## Calcium/calmodulin dependent protein kinase II gamma (CAMK2G), Cavia porcellus [A0A286XBZ6]

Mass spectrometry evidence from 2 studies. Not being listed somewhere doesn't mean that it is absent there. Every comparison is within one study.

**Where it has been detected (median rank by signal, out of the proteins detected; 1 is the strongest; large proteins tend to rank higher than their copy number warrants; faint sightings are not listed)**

  choroid: no. 2500 of 6700 (1 study)
  sclera: no. 3600 of 6100 (1 study)

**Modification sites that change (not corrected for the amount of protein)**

  S491 phosphorylation (XP_023422473.1): left ventricle free wall of guinea pig hearts; aortic constriction plus isoproterenol heart failure vs sham control: 1.5-fold lower (n=4)